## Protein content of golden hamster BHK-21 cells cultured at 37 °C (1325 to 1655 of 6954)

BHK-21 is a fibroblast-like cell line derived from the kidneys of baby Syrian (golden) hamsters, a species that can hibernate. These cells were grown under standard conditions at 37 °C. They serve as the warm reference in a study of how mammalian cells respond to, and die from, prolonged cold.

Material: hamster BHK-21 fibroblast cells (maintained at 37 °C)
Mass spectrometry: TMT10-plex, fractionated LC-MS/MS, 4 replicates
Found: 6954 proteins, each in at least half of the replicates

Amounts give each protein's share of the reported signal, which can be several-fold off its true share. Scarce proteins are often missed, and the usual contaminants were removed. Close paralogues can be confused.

| Symbol | Description | Share (ppm) |
| --- | --- | --- |
| Cnpy2 | Protein canopy homolog 2 | 180 |
| Naa50 | N-alpha-acetyltransferase 50 | 180 |
| Vrk1 | non-specific serine/threonine protein kinase | 180 |
| Cherp | Calcium homeostasis endoplasmic reticulum protein isoform X2 | 180 |
| Col5a1 | Collagen alpha-1(V) chain isoform X2 | 180 |
| Clip2 | CAP-Gly domain-containing linker protein 2 | 180 |
| Dag1 | Dystroglycan 1 | 180 |
| C1qbp | Complement component 1 Q subcomponent-binding protein mitochondrial | 180 |
| Ctr9 | RNA polymerase-associated protein CTR9 homolog | 180 |
| Snw1 | SNW domain-containing protein 1 | 180 |
| Fam213a | Peroxiredoxin-like 2A | 180 |
| Rbm28 | RNA-binding protein 28 | 180 |
| Sun1 | SUN domain-containing protein 1 isoform X2 | 180 |
| Chmp4b | Charged multivesicular body protein 4b | 180 |
| Top2a | DNA topoisomerase 2 | 180 |
| Pfkm | ATP-dependent 6-phosphofructokinase | 180 |
| Sec13 | Protein SEC13 homolog | 180 |
| Celf2 | CUGBP Elav-like family member 2 | 180 |
| Dars2 | Aspartate--tRNA ligase mitochondrial | 180 |
| Mamdc2 | MAM domain-containing protein 2 | 180 |
| Arl8b | ADP-ribosylation factor-like protein 8B | 180 |
| Cd151 | Tetraspanin | 180 |
| Cpsf6 | Cleavage and polyadenylation specificity factor subunit 6 | 180 |
| Bms1 | Ribosome biogenesis protein BMS1 homolog | 180 |
| Tex2 | Testis-expressed protein 2 isoform X2 | 180 |
| Dab2 | Disabled homolog 2 isoform X1 | 170 |
| Calcoco1 | Calcium-binding and coiled-coil domain-containing protein 1 isoform X2 | 170 |
| Slc25a1 | Citrate transport protein | 170 |
| LOC101837504 | Set1/Ash2 histone methyltransferase complex subunit ASH2 | 170 |
| Wbp11 | WW domain-binding protein 11 | 170 |
| Ptcd3 | Small ribosomal subunit protein mS39 | 170 |
| Fubp3 | Far upstream element-binding protein 3 isoform X3 | 170 |
| Ergic1 | Endoplasmic reticulum-Golgi intermediate compartment protein | 170 |
| LOC101837502 | Cell division cycle and apoptosis regulator protein 1-like | 170 |
| Kri1 | Protein KRI1 homolog | 170 |
| Fhod1 | FH1/FH2 domain-containing protein 1 isoform X1 | 170 |
| Tmed3 | Transmembrane emp24 domain-containing protein 3 | 170 |
| Tfg | Protein TFG | 170 |
| Synm | Synemin isoform X1 | 170 |
| Ugdh | UDP-glucose 6-dehydrogenase | 170 |
| Lyar | Cell Growth-regulating Nucleolar protein | 170 |
| Pcyt2 | ethanolamine-phosphate cytidylyltransferase | 170 |
| Elob | Elongin-B | 170 |
| Erc1 | ELKS/Rab6-interacting/CAST family member 1 | 170 |
| Snrpg | Small nuclear ribonucleoprotein G | 170 |
| Mmp14 | Matrix metalloproteinase-14 | 170 |
| Hk2 | Hexokinase-2 | 170 |
| Pdap1 | 28 kDa heat- and acid-stable phosphoprotein | 170 |
| Smu1 | WD40 repeat-containing protein SMU1 | 170 |
| Eef1e1 | Eukaryotic translation elongation factor 1 epsilon-1 | 170 |
| Hmox1 | Heme oxygenase | 170 |
| Specc1l | Cytospin-A | 170 |
| Ermp1 | Endoplasmic reticulum metallopeptidase 1 | 170 |
| Atp1b1 | Sodium/potassium-transporting ATPase subunit beta | 170 |
| Clasp2 | CLIP-associating protein 2 isoform X21 | 170 |
| Apbb1ip | Amyloid beta A4 precursor protein-binding family B member 1-interacting protein | 170 |
| Sccpdh | Saccharopine dehydrogenase-like oxidoreductase | 170 |
| Cd2ap | CD2-associated protein | 170 |
| Stk10 | non-specific serine/threonine protein kinase | 170 |
| Tm9sf4 | Transmembrane 9 superfamily member | 170 |
| Rab34 | Ras-related protein Rab-34 isoform X2 | 170 |
| Edem3 | alpha-1 2-Mannosidase | 170 |
| Ago2 | Protein argonaute-2 | 170 |
| Rrs1 | Ribosome biogenesis regulatory protein | 170 |
| Chd1 | DNA helicase | 170 |
| Abcd3 | ATP-binding cassette sub-family D member 3 | 170 |
| Clint1 | Clathrin interactor 1 isoform X2 | 170 |
| Arl1 | ADP-ribosylation factor-like protein 1 | 170 |
| Mrps9 | 28S ribosomal protein S9 mitochondrial | 170 |
| Pgk1 | Phosphoglycerate kinase | 170 |
| Lig1 | DNA ligase | 170 |
| Alg2 | Alpha-1 3/1 6-mannosyltransferase ALG2 | 170 |
| Rab5c | small monomeric GTPase | 170 |
| Smarce1 | SWI/SNF-related matrix-associated actin-dependent regulator of chromatin subfamily E member 1 isoform X1 | 170 |
| Nup58 | Nucleoporin p58/p45 isoform X2 | 170 |
| Bdh1 | D-beta-hydroxybutyrate dehydrogenase mitochondrial | 170 |
| Mrpl11 | Large ribosomal subunit protein uL11m | 170 |
| Cdc42 | Cell division control protein 42 homolog | 170 |
| D2hgdh | D-2-hydroxyglutarate dehydrogenase mitochondrial | 170 |
| Wdr82 | WD repeat-containing protein 82 | 170 |
| Klc1 | Kinesin light chain | 170 |
| Ssbp1 | Single-stranded DNA-binding protein | 170 |
| Mtor | Serine/threonine-protein kinase mTOR | 170 |
| Hnrnpll | Heterogeneous nuclear ribonucleoprotein L-like | 170 |
| Uba6 | Ubiquitin-like modifier-activating enzyme 6 | 170 |
| Ube2i | SUMO-conjugating enzyme UBC9 | 170 |
| Srfbp1 | Serum response factor-binding protein 1 | 170 |
| Pbk | Lymphokine-activated Killer T-cell-originated protein kinase | 170 |
| Rexo2 | Oligoribonuclease mitochondrial | 170 |
| Nfs1 | cysteine desulfurase | 170 |
| Ndufa8 | NADH dehydrogenase [ubiquinone] 1 alpha subcomplex subunit 8 | 170 |
| Mtx1 | Metaxin-1 | 170 |
| Ppih | Peptidyl-prolyl cis-trans isomerase | 170 |
| Utp15 | U3 small nucleolar RNA-associated protein 15 homolog | 170 |
| Adnp | Activity-dependent neuroprotector homeobox protein | 170 |
| Wrnip1 | ATPase WRNIP1 | 170 |
| Rabep1 | Rab GTPase-binding effector protein 1 isoform X1 | 170 |
| Pus7 | Pseudouridylate synthase 7 homolog isoform X2 | 170 |
| LOC101835333 | VPS35 endosomal protein-sorting factor-like | 170 |
| Tfam | Transcription factor A mitochondrial | 170 |
| Ndufs3 | NADH dehydrogenase [ubiquinone] iron-sulfur protein 3 mitochondrial | 170 |
| Mrpl39 | 39S ribosomal protein L39 mitochondrial | 170 |
| Xdh | Xanthine dehydrogenase/oxidase | 170 |
| Ndufa9 | NADH dehydrogenase [ubiquinone] 1 alpha subcomplex subunit 9 mitochondrial | 170 |
| Virma | Protein virilizer homolog isoform X2 | 170 |
| Msmo1 | Methylsterol monooxygenase 1 | 170 |
| Sarnp | SAP domain-containing ribonucleoprotein isoform X2 | 170 |
| Mical2 | F-actin monooxygenase | 170 |
| Nab2 | NGFI-A-binding protein 2 isoform X1 | 170 |
| Psmd7 | 26S proteasome non-ATPase regulatory subunit 7 | 170 |
| Stat6 | Signal transducer and activator of transcription | 170 |
| Srp14 | Signal recognition particle 14 kDa protein | 170 |
| Cdk1 | Cyclin-dependent kinase 1 isoform X1 | 170 |
| Itga2 | Integrin alpha-2 | 170 |
| Cbx3 | Chromobox protein homolog 3 isoform X2 | 170 |
| Fam50a | Protein FAM50A | 170 |
| Hip1 | Huntingtin-interacting protein 1 isoform X4 | 170 |
| Nob1 | RNA-binding protein NOB1 | 160 |
| Psmb2 | Proteasome subunit beta | 160 |
| Surf6 | Surfeit locus protein 6 | 160 |
| Phf3 | PHD finger protein 3 | 160 |
| Nbas | Neuroblastoma-amplified sequence isoform X5 | 160 |
| Efl1 | Elongation factor-like GTPase 1 | 160 |
| Fus | RNA-binding protein FUS isoform X2 | 160 |
| Pgm3 | Phosphoacetylglucosamine mutase | 160 |
| Mmab | Cob(I)yrinic acid a c-diamide adenosyltransferase mitochondrial isoform X1 | 160 |
| Abcc1 | Multidrug resistance-associated protein 1 | 160 |
| Gtf3c1 | General transcription factor 3C polypeptide 1 isoform X2 | 160 |
| Pycr2 | Pyrroline-5-carboxylate reductase | 160 |
| Blvra | Biliverdin reductase A | 160 |
| Tbc1d8b | TBC1 domain family member 8B | 160 |
| Gdi1 | Rab GDP dissociation inhibitor | 160 |
| Mtr | Methionine synthase | 160 |
| Utp18 | U3 small nucleolar RNA-associated protein 18 homolog isoform X2 | 160 |
| LOC101841486 | UDP-glucuronosyltransferase | 160 |
| Srsf3 | Serine/arginine-rich Splicing factor 3 | 160 |
| LOC101823973 | Calcium uptake protein 1 mitochondrial | 160 |
| S100a16 | Protein S100 | 160 |
| Napg | Gamma-soluble NSF attachment protein | 160 |
| Crat | Carnitine O-acetyltransferase | 160 |
| Mrc2 | C-type mannose receptor 2 isoform X2 | 160 |
| Sec23a | Protein transport protein SEC23 | 160 |
| Tsnax | Translin-associated protein X | 160 |
| Lrp4 | Low-density lipoprotein receptor-related protein 4 | 160 |
| Ssr1 | Translocon-associated protein subunit alpha | 160 |
| Cog4 | Conserved oligomeric Golgi complex subunit 4 | 160 |
| Fkbp5 | peptidylprolyl isomerase | 160 |
| Brox | BRO1 domain-containing protein BROX | 160 |
| Apmap | Adipocyte plasma membrane-associated protein | 160 |
| Jam3 | Junctional adhesion molecule C | 160 |
| Mfap1 | Microfibrillar-associated protein 1 | 160 |
| Mrpl17 | Large ribosomal subunit protein bL17m | 160 |
| Rnf40 | E3 ubiquitin protein ligase | 160 |
| Carm1 | Histone-arginine methyltransferase CARM1 | 160 |
| Nol11 | Nucleolar protein 11 | 160 |
| Lman2l | VIP36-like protein isoform X1 | 160 |
| Cops6 | COP9 signalosome complex subunit 6 | 160 |
| Ncbp2 | Nuclear cap-binding protein subunit 2 | 160 |
| Yme1l1 | ATP-dependent zinc metalloprotease YME1L1 | 160 |
| Rab3gap2 | Rab3 GTPase-activating protein non-catalytic subunit isoform X2 | 160 |
| Fam98a | Protein FAM98A isoform X1 | 160 |
| Ppil1 | Peptidyl-prolyl cis-trans isomerase | 160 |
| Stxbp3 | Syntaxin-binding protein 3 | 160 |
| Tor1aip1 | Torsin-1A-interacting protein 1 | 160 |
| Tax1bp1 | Tax1-binding protein 1 isoform X2 | 160 |
| Ehhadh | Peroxisomal bifunctional enzyme | 160 |
| Impa1 | Inositol-1-monophosphatase | 160 |
| Trnt1 | CCA tRNA nucleotidyltransferase 1 mitochondrial | 160 |
| Rtf1 | RNA polymerase-associated protein RTF1 homolog | 160 |
| Stom | Erythrocyte band 7 integral membrane protein | 160 |
| Ipo4 | Importin-4 | 160 |
| Pgm2 | Phosphoglucomutase-2 | 160 |
| Prkra | Interferon-inducible double-stranded RNA-dependent protein kinase activator A isoform X1 | 160 |
| Mipep | Mitochondrial intermediate peptidase isoform X1 | 160 |
| Fstl1 | Follistatin-related protein 1 | 160 |
| Mrpl44 | Large ribosomal subunit protein mL44 | 160 |
| Rbm34 | RNA-binding protein 34 | 160 |
| Dhodh | Dihydroorotate dehydrogenase (quinone) mitochondrial | 160 |
| Lrrc47 | Leucine-rich repeat-containing protein 47 | 160 |
| Rab3gap1 | Rab3 GTPase-activating protein catalytic subunit | 160 |
| LOC106023215 | Chromodomain-helicase-DNA-binding protein 4-like | 160 |
| Stim1 | Stromal interaction molecule 1 isoform X1 | 160 |
| LOC101828971 | Integrin-linked kinase-associated serine/threonine phosphatase 2C | 160 |
| Atp6v0d1 | V-type proton ATPase subunit | 160 |
| Wdr5 | WD repeat-containing protein 5 | 160 |
| Prrc2a | Protein PRRC2A isoform X4 | 160 |
| Hook3 | Protein Hook homolog 3 isoform X2 | 160 |
| Ppp6r3 | Serine/threonine-protein phosphatase 6 regulatory subunit 3 isoform X12 | 160 |
| Twf2 | Twinfilin-2 | 150 |
| Ppp1r9b | Neurabin-2 | 150 |
| Tyms | Thymidylate synthase | 150 |
| Bop1 | Ribosome biogenesis protein BOP1 | 150 |
| Gsr | Glutathione reductase | 150 |
| Atxn10 | Ataxin-10 | 150 |
| Etfdh | Electron transfer flavoprotein-ubiquinone oxidoreductase | 150 |
| Capn5 | Calpain-5 isoform X1 | 150 |
| Nudt5 | ADP-sugar pyrophosphatase | 150 |
| Magt1 | Magnesium transporter protein 1 | 150 |
| Rsu1 | Ras suppressor protein 1 isoform X1 | 150 |
| Csnk2a1 | Casein kinase II subunit alpha | 150 |
| Pdxdc1 | Pyridoxal-dependent decarboxylase domain-containing protein 1 isoform X3 | 150 |
| Ttc13 | Tetratricopeptide repeat protein 13 isoform X6 | 150 |
| Hspe1 | 10 kDa heat shock protein mitochondrial | 150 |
| Tbl1xr1 | F-box-like/WD repeat-containing protein TBL1XR1 | 150 |
| Efhd2 | EF-hand domain-containing protein D2 isoform X1 | 150 |
| Maged1 | Melanoma-associated antigen D1 isoform X1 | 150 |
| Cpsf1 | Cleavage and polyadenylation specificity factor subunit 1 | 150 |
| Slc4a7 | Anion exchange protein | 150 |
| Mrps28 | 28S ribosomal protein S28 mitochondrial | 150 |
| Ddx24 | ATP-dependent RNA helicase | 150 |
| Stoml2 | Stomatin-like protein 2 mitochondrial isoform X1 | 150 |
| LOC101825465 | Transmembrane emp24 domain-containing protein 4 | 150 |
| Igfbp5 | Insulin-like growth factor-binding protein 5 | 150 |
| Mrpl15 | Large ribosomal subunit protein uL15m | 150 |
| Eci1 | Enoyl-CoA delta isomerase 1 mitochondrial | 150 |
| LOC101829505 | TATA-binding protein-associated factor 2N | 150 |
| Osbp | Oxysterol-binding protein | 150 |
| Synpo2 | Synaptopodin-2 | 150 |
| Ndufv2 | NADH dehydrogenase [ubiquinone] flavoprotein 2 mitochondrial | 150 |
| Rac1 | Ras-related C3 botulinum toxin substrate 1 | 150 |
| Slc1a4 | Amino acid transporter | 150 |
| Rbms1 | RNA-binding motif single-stranded-interacting protein 1 isoform X10 | 150 |
| Ndufaf7 | Protein arginine methyltransferase NDUFAF7 | 150 |
| Hsd17b10 | 3-hydroxyacyl-CoA dehydrogenase type-2 | 150 |
| Flna | Filamin-A | 150 |
| Myo9b | Unconventional myosin-IXb | 150 |
| Exoc8 | Exocyst complex component 8 | 150 |
| Gba | Glucosylceramidase | 150 |
| Alyref | THO complex subunit 4 | 150 |
| Sqle | Squalene monooxygenase | 150 |
| Ppat | Amidophosphoribosyltransferase | 150 |
| Adsl | Adenylosuccinate lyase | 150 |
| Kif4a | Chromosome-associated kinesin KIF4A | 150 |
| Pnkp | Bifunctional polynucleotide phosphatase/kinase isoform X2 | 150 |
| Hibadh | 3-hydroxyisobutyrate dehydrogenase | 150 |
| Spg7 | Paraplegin isoform X3 | 150 |
| Usp24 | ubiquitinyl hydrolase 1 | 150 |
| Snrpd3 | Small nuclear ribonucleoprotein Sm D3 | 150 |
| Tnpo3 | Transportin-3 isoform X1 | 150 |
| Fkbp1a | peptidylprolyl isomerase | 150 |
| Specc1 | Cytospin-B | 150 |
| Ist1 | IST1 homolog | 150 |
| Gbf1 | Golgi-specific brefeldin A-resistance guanine nucleotide exchange factor 1 | 150 |
| Ddx39a | RNA helicase | 150 |
| Rbm17 | Splicing factor 45 | 150 |
| Vps11 | Vacuolar protein sorting-associated protein 11 homolog | 150 |
| Rrp9 | U3 small nucleolar RNA-interacting protein 2 | 150 |
| Klhdc4 | Kelch domain-containing protein 4 isoform X1 | 150 |
| Jmy | Junction-mediating and -regulatory protein | 150 |
| Spg20 | Spartin isoform X1 | 150 |
| Rfc1 | Replication factor C subunit 1 | 150 |
| Hsd17b7 | 3beta-hydroxysteroid 3-dehydrogenase | 150 |
| Atox1 | Copper transport protein ATOX1 | 150 |
| Fmo1 | Flavin-containing monooxygenase | 150 |
| LOC110339961 | Heparanase | 150 |
| Crnkl1 | Crooked neck-like protein 1 | 150 |
| Fat1 | Protocadherin Fat 1 isoform X3 | 150 |
| Rbm15 | RNA-binding protein 15 | 150 |
| Nisch | Nischarin isoform X1 | 150 |
| Rpa2 | Replication factor A protein 2 | 150 |
| Zpr1 | Zinc finger protein ZPR1 | 150 |
| Arhgef1 | Rho guanine nucleotide exchange factor 1 | 150 |
| Drg2 | Developmentally-regulated GTP-binding protein 2 | 150 |
| Washc2c | WASH complex subunit 2C | 150 |
| Nae1 | NEDD8-activating enzyme E1 regulatory subunit | 150 |
| Eml4 | Echinoderm microtubule-associated protein-like 4 | 150 |
| Taok1 | non-specific serine/threonine protein kinase | 150 |
| Nudt21 | Cleavage and polyadenylation specificity factor subunit 5 | 150 |
| Ripk1 | Receptor-interacting serine/threonine-protein kinase 1 | 150 |
| Rpl37a | 60S ribosomal protein L37a | 150 |
| Marcks | Myristoylated alanine-rich C-kinase substrate | 150 |
| Nrp2 | Neuropilin | 150 |
| Mlkl | Mixed lineage kinase domain-like protein | 150 |
| Csrp1 | Cysteine and glycine-rich protein 1 | 150 |
| Ccdc22 | Coiled-coil domain-containing protein 22 | 150 |
| Tbl3 | Transducin beta-like protein 3 | 150 |
| Gpx8 | Glutathione peroxidase | 150 |
| Iws1 | Protein IWS1 homolog isoform X1 | 150 |
| Rab12 | Ras-related protein Rab-12 | 150 |
| Trim47 | Tripartite motif-containing protein 47 | 150 |
| Gak | Cyclin-G-associated kinase isoform X2 | 150 |
| Fam3c | Protein FAM3C | 150 |
| Psme4 | Proteasome activator complex subunit 4 isoform X3 | 150 |
| Atp9b | Phospholipid-transporting ATPase | 150 |
| Cops5 | COP9 signalosome complex subunit 5 | 150 |
| Plbd2 | Phospholipase B-like | 150 |
| Nufip2 | Nuclear fragile X mental retardation-interacting protein 2 | 150 |
| Camk2a | calcium/calmodulin-dependent protein kinase | 150 |
| Dnajc11 | DnaJ homolog subfamily C member 11 | 150 |
| Noc2l | Nucleolar complex protein 2 homolog | 150 |
| Gnpda1 | Glucosamine-6-phosphate isomerase | 150 |
| Axl | receptor protein-tyrosine kinase | 150 |
| Ctcf | Transcriptional repressor CTCF isoform X2 | 150 |
| Cc2d1b | Coiled-coil and C2 domain-containing protein 1B isoform X2 | 150 |
| Mgea5 | Protein O-GlcNAcase | 150 |
| Vamp7 | Vesicle-associated membrane protein 7 | 150 |
| Nt5dc3 | 5'-nucleotidase domain-containing protein 3 | 150 |
| Kiaa1524 | Protein CIP2A | 150 |
| Stbd1 | Starch-binding domain-containing protein 1 | 150 |
| LOC101834557 | Cytochrome c oxidase subunit 5B mitochondrial | 150 |
| LOC101823044 | Cyclin-dependent kinase 11B | 150 |
| Nup160 | Nuclear pore complex protein Nup160 | 150 |
| Rprd1b | Regulation of nuclear pre-mRNA domain-containing protein | 150 |
| Mrpl47 | Large ribosomal subunit protein uL29m | 150 |
| Plpbp | Pyridoxal phosphate homeostasis protein | 150 |
| Msh2 | DNA mismatch repair protein | 150 |
| Otud4 | ubiquitinyl hydrolase 1 | 150 |
| Glce | heparosan-N-sulfate-glucuronate 5-epimerase | 150 |
| Exosc7 | Ribosomal RNA-processing protein 42 | 150 |
| Ints4 | Integrator complex subunit 4 | 150 |
| Gdpd1 | Glycerophosphodiester phosphodiesterase domain-containing protein 1 isoform X1 | 150 |
| Ppp2r5d | Serine/threonine-protein phosphatase 2A 56 kDa regulatory subunit | 150 |
| Ndufa4 | Cytochrome c oxidase subunit NDUFA4 | 150 |
| Csnk1a1 | non-specific serine/threonine protein kinase | 150 |
| LOC101827572 | Small subunit processome component 20 homolog | 140 |
| Mtch2 | Mitochondrial carrier homolog 2 isoform X1 | 140 |
| Rab27b | small monomeric GTPase | 140 |
| Itgb3 | Integrin beta | 140 |
| Kank2 | KN motif and ankyrin repeat domain-containing protein 2 | 140 |
| Srm | Spermidine synthase | 140 |
| Rb1cc1 | RB1-inducible coiled-coil protein 1 isoform X2 | 140 |
| Pdlim4 | PDZ and LIM domain protein 4 | 140 |
| Rbbp4 | Histone-binding protein RBBP4 | 140 |
| Fen1 | Flap endonuclease 1 | 140 |
| Clpp | ATP-dependent Clp protease proteolytic subunit | 140 |
| Stam | Signal transducing adapter molecule 1 | 140 |
| Lxn | Latexin | 140 |
| Tnks1bp1 | 182 kDa tankyrase-1-binding protein | 140 |
| LOC106022300 | A-kinase anchor protein 9 | 140 |
| Nemf | Nuclear export mediator factor NEMF | 140 |
| Sh3bgrl3 | SH3 domain-binding glutamic acid-rich-like protein | 140 |